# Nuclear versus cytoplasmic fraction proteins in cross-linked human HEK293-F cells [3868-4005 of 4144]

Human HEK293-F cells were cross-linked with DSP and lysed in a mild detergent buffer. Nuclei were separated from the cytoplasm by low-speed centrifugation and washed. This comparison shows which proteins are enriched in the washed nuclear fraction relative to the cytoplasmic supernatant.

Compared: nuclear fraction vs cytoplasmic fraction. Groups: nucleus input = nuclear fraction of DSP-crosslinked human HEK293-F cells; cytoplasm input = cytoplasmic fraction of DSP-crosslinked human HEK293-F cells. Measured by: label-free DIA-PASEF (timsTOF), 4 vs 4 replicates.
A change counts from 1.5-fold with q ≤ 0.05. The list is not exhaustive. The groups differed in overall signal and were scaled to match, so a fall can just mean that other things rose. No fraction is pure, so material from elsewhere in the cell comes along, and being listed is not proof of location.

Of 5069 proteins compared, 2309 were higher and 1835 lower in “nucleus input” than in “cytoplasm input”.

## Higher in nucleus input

| Gene | Accession | Protein | Fold change | Replicates agreeing | q |
| --- | --- | --- | --- | --- | --- |
| SPCS2 | Q15005 | Signal peptidase complex subunit 2 | 1.8-fold | 4/4 | 1e-05 |
| LMTK2 | Q8IWU2 | Serine/threonine-protein kinase LMTK2 | 1.8-fold | 4/4 | 0.0002 |
| ATP11C | Q8NB49 | Phospholipid-transporting ATPase IG | 1.8-fold | 4/4 | 0.0002 |
| XRCC6 | P12956 | X-ray repair cross-complementing protein 6 | 1.8-fold | 4/4 | 3e-07 |
| HDGFL2 | Q7Z4V5 | Hepatoma-derived growth factor-related protein 2 | 1.8-fold | 4/4 | 1e-05 |
| BTBD2 | Q9BX70 | BTB/POZ domain-containing protein 2 | 1.8-fold | 4/4 | 0.0007 |
| MRPL3 | P09001 | Large ribosomal subunit protein uL3m | 1.8-fold | 4/4 | 5e-05 |
| SEC24A | O95486 | Protein transport protein Sec24A | 1.8-fold | 4/4 | 1e-05 |
| DTL | Q9NZJ0 | Denticleless protein homolog | 1.8-fold | 4/4 | 0.0003 |
| RPA1 | P27694 | Replication protein A 70 kDa DNA-binding subunit | 1.8-fold | 4/4 | 6e-07 |
| FNDC3A | Q9Y2H6 | Fibronectin type-III domain-containing protein 3A | 1.8-fold | 3/3 | 0.008 |
| MRPS5 | P82675 | Small ribosomal subunit protein uS5m | 1.8-fold | 4/4 | 0.0005 |
| CHD1L | Q86WJ1 | Chromodomain-helicase-DNA-binding protein 1-like | 1.8-fold | 4/4 | 2e-06 |
| ARHGAP21 | Q5T5U3 | Rho GTPase-activating protein 21 | 1.8-fold | 4/4 | 0.0005 |
| APC | P25054 | Adenomatous polyposis coli protein | 1.8-fold | 4/4 | 0.002 |
| MRPS17 | Q9Y2R5 | Small ribosomal subunit protein uS17m | 1.7-fold | 4/4 | 0.0003 |
| COG7 | P83436 | Conserved oligomeric Golgi complex subunit 7 | 1.7-fold | 4/4 | 0.0003 |
| GAP43 | P17677 | Neuromodulin | 1.7-fold | 4/4 | 0.007 |
| MICU1 | Q9BPX6 | Calcium uptake protein 1, mitochondrial | 1.7-fold | 3/3 | 0.003 |
| FKBP15 | Q5T1M5 | FK506-binding protein 15 | 1.7-fold | 4/4 | 6e-05 |
| HMCES | Q96FZ2 | Abasic site processing protein HMCES | 1.7-fold | 4/4 | 1e-05 |
| C2CD5 | Q86YS7 | C2 domain-containing protein 5 | 1.7-fold | 4/4 | 7e-05 |
| SRC | P12931 | Proto-oncogene tyrosine-protein kinase Src | 1.7-fold | 4/4 | 6e-05 |
| MSH2 | P43246 | DNA mismatch repair protein Msh2 | 1.7-fold | 4/4 | 1e-06 |
| MRPL11 | Q9Y3B7 | Large ribosomal subunit protein uL11m | 1.7-fold | 4/4 | 8e-05 |
| MRPS2 | Q9Y399 | Small ribosomal subunit protein uS2m | 1.7-fold | 4/4 | 0.0007 |
| POLB | P06746 | DNA polymerase beta | 1.7-fold | 4/4 | 0.001 |
| PRIM1 | P49642 | DNA primase small subunit | 1.7-fold | 4/4 | 2e-05 |
| NDUFA5 | Q16718 | NADH dehydrogenase [ubiquinone] 1 alpha subcomplex subunit 5 | 1.7-fold | 4/4 | 0.001 |
| MRPS15 | P82914 | Small ribosomal subunit protein uS15m | 1.7-fold | 4/4 | 0.0004 |
| AHNAK | Q09666 | Neuroblast differentiation-associated protein AHNAK | 1.7-fold | 4/4 | 3e-06 |
| EMC6 | Q9BV81 | ER membrane protein complex subunit 6 | 1.7-fold | 4/4 | 0.0002 |
| DHX36 | Q9H2U1 | ATP-dependent DNA/RNA helicase DHX36 | 1.7-fold | 4/4 | 2e-06 |
| ADD2 | P35612 | Beta-adducin | 1.7-fold | 4/4 | 2e-05 |
| SLC25A11 | Q02978 | Mitochondrial 2-oxoglutarate/malate carrier protein | 1.7-fold | 4/4 | 0.002 |
| LRCH3 | Q96II8 | DISP complex protein LRCH3 | 1.7-fold | 4/4 | 0.0005 |
| PI4KA | P42356 | Phosphatidylinositol 4-kinase alpha | 1.7-fold | 4/4 | 0.0006 |
| GTPBP2 | Q9BX10 | GTP-binding protein 2 | 1.7-fold | 4/4 | 0.0006 |
| SSU72 | Q9NP77 | RNA polymerase II subunit A C-terminal domain phosphatase SSU72 | 1.7-fold | 4/4 | 2e-05 |
| CSRP2 | Q16527 | Cysteine and glycine-rich protein 2 | 1.7-fold | 4/4 | 3e-06 |
| SEC23A | Q15436 | Protein transport protein Sec23A | 1.7-fold | 4/4 | 4e-07 |
| BYSL | Q13895 | Bystin | 1.7-fold | 4/4 | 2e-05 |
| PPP1R13B | Q96KQ4 | Apoptosis-stimulating of p53 protein 1 | 1.7-fold | 3/3 | 0.01 |
| PPFIA1 | Q13136 | Liprin-alpha-1 | 1.7-fold | 4/4 | 5e-06 |
| ABLIM1 | O14639 | Actin-binding LIM protein 1 | 1.7-fold | 4/4 | 0.0004 |
| GTF2E1 | P29083 | General transcription factor IIE subunit 1 | 1.7-fold | 4/4 | 3e-06 |
| CDC27 | G5EA36 | Cell division cycle protein 27 homolog | 1.7-fold | 4/4 | 2e-05 |
| NSMCE1 | Q8WV22 | Non-structural maintenance of chromosomes element 1 homolog | 1.7-fold | 4/4 | 0.007 |
| XRCC5 | P13010 | X-ray repair cross-complementing protein 5 | 1.7-fold | 4/4 | 4e-06 |
| XIAP | P98170 | E3 ubiquitin-protein ligase XIAP | 1.7-fold | 4/4 | 0.0003 |
| ATP5PD | O75947 | ATP synthase peripheral stalk subunit d, mitochondrial | 1.7-fold | 4/4 | 0.002 |
| POLR3A | O14802 | DNA-directed RNA polymerase III subunit RPC1 | 1.7-fold | 4/4 | 6e-05 |
| KLHL36 | Q8N4N3 | Kelch-like protein 36 | 1.7-fold | 3/3 | 0.003 |
| CYLD | Q9NQC7 | Ubiquitin carboxyl-terminal hydrolase CYLD | 1.7-fold | 2/2 | 0.02 |
| MRPS30 | Q9NP92 | Large ribosomal subunit protein mL65 | 1.7-fold | 4/4 | 0.002 |
| NDUFA6 | P56556 | NADH dehydrogenase [ubiquinone] 1 alpha subcomplex subunit 6 | 1.7-fold | 4/4 | 0.001 |
| SLITRK5 | O94991 | SLIT and NTRK-like protein 5 | 1.7-fold | 3/3 | 0.01 |
| RER1 | O15258 | Protein RER1 | 1.7-fold | 4/4 | 0.001 |
| DNAJB6 | O75190 | DnaJ homolog subfamily B member 6 | 1.7-fold | 4/4 | 9e-06 |
| PPP4R2 | Q9NY27 | Serine/threonine-protein phosphatase 4 regulatory subunit 2 | 1.7-fold | 4/4 | 6e-06 |
| NFATC2IP | Q8NCF5 | NFATC2-interacting protein | 1.7-fold | 4/4 | 3e-05 |
| LLGL2 | Q6P1M3 | LLGL scribble cell polarity complex component 2 | 1.7-fold | 3/3 | 0.05 |
| OSTC | Q9NRP0 | Oligosaccharyltransferase complex subunit OSTC | 1.7-fold | 4/4 | 6e-05 |
| BTAF1 | O14981 | TATA-binding protein-associated factor 172 | 1.7-fold | 4/4 | 2e-05 |
| SEC23IP | Q9Y6Y8 | SEC23-interacting protein | 1.7-fold | 4/4 | 4e-05 |
| FAM50A | Q14320 | Protein FAM50A | 1.7-fold | 4/4 | 9e-05 |
| KDELR1 | P24390 | ER lumen protein-retaining receptor 1 | 1.7-fold | 2/2 | 0.05 |
| FAM120B | Q96EK7 | Constitutive coactivator of peroxisome proliferator-activated receptor gamma | 1.7-fold | 4/4 | 0.0002 |
| CAPZA1 | P52907 | F-actin-capping protein subunit alpha-1 | 1.7-fold | 4/4 | 2e-06 |

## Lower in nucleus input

| Gene | Protein id | Protein name | Fold change | Replicates agreeing | q |
| --- | --- | --- | --- | --- | --- |
| PPM1G | O15355 | Protein phosphatase 1G | 1.7-fold | 4/4 | 3e-05 |
| TUBGCP2 | Q9BSJ2 | Gamma-tubulin complex component 2 | 1.7-fold | 4/4 | 7e-06 |
| KCTD9 | Q7L273 | BTB/POZ domain-containing protein KCTD9 | 1.7-fold | 3/3 | 0.002 |
| RNF214 | Q8ND24 | RING finger protein 214 | 1.7-fold | 4/4 | 8e-05 |
| DCAKD | Q8WVC6 | Dephospho-CoA kinase domain-containing protein | 1.7-fold | 4/4 | 0.002 |
| TRAPPC5 | Q8IUR0 | Trafficking protein particle complex subunit 5 | 1.7-fold | 3/3 | 0.002 |
| CFL2 | Q9Y281 | Cofilin-2 | 1.7-fold | 4/4 | 2e-05 |
| STRN3 | Q13033 | Striatin-3 | 1.7-fold | 4/4 | 9e-06 |
| PTPN9 | P43378 | Tyrosine-protein phosphatase non-receptor type 9 | 1.7-fold | 3/3 | 0.0003 |
| KCTD5 | Q9NXV2 | BTB/POZ domain-containing protein KCTD5 | 1.7-fold | 3/3 | 0.002 |
| MICALL1 | Q8N3F8 | MICAL-like protein 1 | 1.6-fold | 4/4 | 0.001 |
| PSMC6 | P62333 | 26S proteasome regulatory subunit 10B | 1.6-fold | 4/4 | 4e-06 |
| VPS26A | O75436 | Vacuolar protein sorting-associated protein 26A | 1.6-fold | 4/4 | 8e-06 |
| NCAM1 | P13591 | Neural cell adhesion molecule 1 | 1.6-fold | 2/2 | 0.03 |
| FHL1 | Q5JXI8 | Four and a half LIM domains protein 1 | 1.6-fold | 4/4 | 2e-05 |
| BABAM1 | Q9NWV8 | BRISC and BRCA1-A complex member 1 | 1.6-fold | 4/4 | 8e-05 |
| RTKN | Q9BST9 | Rhotekin | 1.6-fold | 3/3 | 0.0003 |
| E9PSI1 | E9PSI1 | Transmembrane 9 superfamily member | 1.6-fold | 4/4 | 0.0002 |
| MB21D2 | Q8IYB1 | Nucleotidyltransferase MB21D2 | 1.6-fold | 2/2 | 0.007 |
| GAK | O14976 | Cyclin-G-associated kinase | 1.6-fold | 4/4 | 8e-05 |
| RPS4X | P62701 | Small ribosomal subunit protein eS4, X isoform | 1.6-fold | 4/4 | 3e-05 |
| ASCC2 | Q9H1I8 | Activating signal cointegrator 1 complex subunit 2 | 1.6-fold | 4/4 | 0.0004 |
| TAOK1 | Q7L7X3 | Serine/threonine-protein kinase TAO1 | 1.6-fold | 4/4 | 0.0001 |
| COPS4 | Q9BT78 | COP9 signalosome complex subunit 4 | 1.6-fold | 4/4 | 3e-05 |
| CDK1 | P06493 | Cyclin-dependent kinase 1 | 1.6-fold | 4/4 | 8e-07 |
| RPS13 | P62277 | Small ribosomal subunit protein uS15 | 1.6-fold | 4/4 | 5e-05 |
| STK10 | O94804 | Serine/threonine-protein kinase 10 | 1.6-fold | 2/2 | 0.004 |
| LAMTOR3 | Q9UHA4 | Ragulator complex protein LAMTOR3 | 1.6-fold | 4/4 | 0.001 |
| BAG6 | P46379 | Large proline-rich protein BAG6 | 1.6-fold | 4/4 | 9e-06 |
| HPS6 | Q86YV9 | BLOC-2 complex member HPS6 | 1.6-fold | 4/4 | 0.0006 |
| VPS4A | Q9UN37 | Vacuolar protein sorting-associated protein 4A | 1.6-fold | 4/4 | 5e-05 |
| PIP4K2A | P48426 | Phosphatidylinositol 5-phosphate 4-kinase type-2 alpha | 1.6-fold | 4/4 | 0.0002 |
| AGO1 | Q9UL18 | Protein argonaute-1 | 1.6-fold | 3/3 | 0.002 |
| GNB1L | Q9BYB4 | Guanine nucleotide-binding protein subunit beta-like protein 1 | 1.6-fold | 4/4 | 0.0001 |
| MID1 | O15344 | E3 ubiquitin-protein ligase Midline-1 | 1.6-fold | 4/4 | 6e-06 |
| MFSD10 | Q14728 | Major facilitator superfamily domain-containing protein 10 | 1.6-fold | 4/4 | 0.002 |
| FAU | E9PR30 | FAU ubiquitin like and ribosomal protein S30 fusion | 1.6-fold | 4/4 | 5e-05 |
| SLAIN2 | Q9P270 | SLAIN motif-containing protein 2 | 1.6-fold | 4/4 | 0.0004 |
| PLOD1 | Q02809 | Procollagen-lysine,2-oxoglutarate 5-dioxygenase 1 | 1.6-fold | 4/4 | 1e-05 |
| RPL26 | P61254 | Large ribosomal subunit protein uL24 | 1.6-fold | 4/4 | 4e-05 |
| CLASP1 | F8WA11 | CLIP-associating protein 1 | 1.6-fold | 4/4 | 3e-05 |
| DIP2B | Q9P265 | Disco-interacting protein 2 homolog B | 1.6-fold | 4/4 | 0.0004 |
| CBFB | Q13951 | Core-binding factor subunit beta | 1.6-fold | 4/4 | 3e-05 |
| ATP8A1 | Q9Y2Q0 | Phospholipid-transporting ATPase IA | 1.6-fold | 2/2 | 0.02 |
| GOLPH3L | Q9H4A5 | Golgi phosphoprotein 3-like | 1.6-fold | 3/3 | 0.001 |
| GPX4 | P36969 | Phospholipid hydroperoxide glutathione peroxidase GPX4 | 1.6-fold | 4/4 | 4e-06 |
| AIDA | Q96BJ3 | Axin interactor, dorsalization-associated protein | 1.6-fold | 3/3 | 0.0004 |
| SCD | O00767 | Stearoyl-CoA desaturase | 1.6-fold | 3/3 | 0.007 |
| MAPKAPK2 | P49137 | MAP kinase-activated protein kinase 2 | 1.6-fold | 4/4 | 8e-05 |
| NUFIP2 | Q7Z417 | FMR1-interacting protein NUFIP2 | 1.6-fold | 4/4 | 0.0002 |
| RPL14 | P50914 | Large ribosomal subunit protein eL14 | 1.6-fold | 4/4 | 2e-06 |
| BAIAP2L1 | Q9UHR4 | BAR/IMD domain-containing adapter protein 2-like 1 | 1.6-fold | 4/4 | 0.0005 |
| KATNB1 | Q9BVA0 | Katanin p80 WD40 repeat-containing subunit B1 | 1.6-fold | 4/4 | 0.0006 |
| GIPC1 | O14908 | PDZ domain-containing protein GIPC1 | 1.6-fold | 4/4 | 3e-05 |
| OSBP | P22059 | Oxysterol-binding protein 1 | 1.6-fold | 4/4 | 2e-05 |
| UFL1 | O94874 | E3 UFM1-protein ligase 1 | 1.6-fold | 4/4 | 3e-05 |
| PSMD4 | P55036 | 26S proteasome non-ATPase regulatory subunit 4 | 1.6-fold | 4/4 | 3e-06 |
| MTMR2 | Q13614 | Phosphatidylinositol-3,5-bisphosphate 3-phosphatase MTMR2 | 1.6-fold | 2/2 | 0.004 |
| LAMTOR2 | Q9Y2Q5 | Ragulator complex protein LAMTOR2 | 1.6-fold | 4/4 | 0.0003 |
| CHCHD2 | Q9Y6H1 | Coiled-coil-helix-coiled-coil-helix domain-containing protein 2 | 1.6-fold | 4/4 | 0.0001 |
| RPL39/RPL39P5 | P62891 | Large ribosomal subunit protein eL39 | 1.6-fold | 4/4 | 0.009 |
| SEC63 | Q9UGP8 | Translocation protein SEC63 homolog | 1.6-fold | 4/4 | 0.0001 |
| TRUB1 | Q8WWH5 | Pseudouridylate synthase TRUB1 | 1.6-fold | 4/4 | 0.0003 |
| UBLCP1 | Q8WVY7 | Ubiquitin-like domain-containing CTD phosphatase 1 | 1.6-fold | 4/4 | 0.0002 |
| EIF1AD | Q8N9N8 | Probable RNA-binding protein EIF1AD | 1.6-fold | 4/4 | 0.003 |
| CASC3 | O15234 | Protein CASC3 | 1.6-fold | 4/4 | 9e-05 |
| RPL4 | P36578 | Large ribosomal subunit protein uL4 | 1.6-fold | 4/4 | 4e-06 |
| RALGAPA1 | A0A1B0GUI1 | Ral GTPase activating protein catalytic subunit alpha 1 | 1.6-fold | 2/2 | 0.005 |
| NEDD4L | Q96PU5 | E3 ubiquitin-protein ligase NEDD4-like | 1.6-fold | 4/4 | 7e-05 |